Dock11 (Dedicator of cytokinesis 11) in Rattus norvegicus [A0A0G2JV16]

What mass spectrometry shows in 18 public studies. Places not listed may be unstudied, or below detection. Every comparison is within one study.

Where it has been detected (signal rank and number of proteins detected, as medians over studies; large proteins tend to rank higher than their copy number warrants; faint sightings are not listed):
INS-1E cells | rank 1500 of 6300 (2 studies, 640 to 2500)
INS-1 cells | rank 1400 of 5000 (1 study)
NR8383 cells | rank 1700 of 6000 (1 study)
neurointermediate lobe of pituitary | rank 2400 of 7400 (2 studies, 1600 to 3200)
thymus | rank 1800 of 3800 (1 study)
astrocytes | rank 2200 of 3700 (1 study)
cultured neuronal cells | rank 3200 of 6300 (1 study)
trigeminal ganglion | rank 2800 of 4800 (1 study)
hippocampus | rank 3400 of 6700 (2 studies, 2600 to 4100)
heart primordium | rank 3600 of 7200 (1 study)
spinal cord | rank 3500 of 6700 (2 studies, 3400 to 3600)
PC12 cells | rank 2700 of 3900 (1 study)
primitive heart tube | rank 3900 of 7100 (1 study)
frontal cortex | rank 4600 of 6700 (1 study)

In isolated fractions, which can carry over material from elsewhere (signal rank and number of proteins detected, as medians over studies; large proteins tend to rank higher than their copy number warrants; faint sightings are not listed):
INS-1E cells, membranes | rank 1400 of 9300 (1 study)

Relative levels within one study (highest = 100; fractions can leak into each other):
fractions of INS-1E cells: membranes 100, cytoplasm 55, whole 50, nucleus 16

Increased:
Tbx18 transduction vs GFP transduction — neonatal rat ventricular myocytes in culture — 1.6-fold (n=5)

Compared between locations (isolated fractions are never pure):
membrane fraction vs total lysate — Rattus norvegicus INS-1E cells — 1.6-fold higher (n=3)
nucleus vs total lysate — Rattus norvegicus INS-1E cells — 3.1-fold lower (n=3)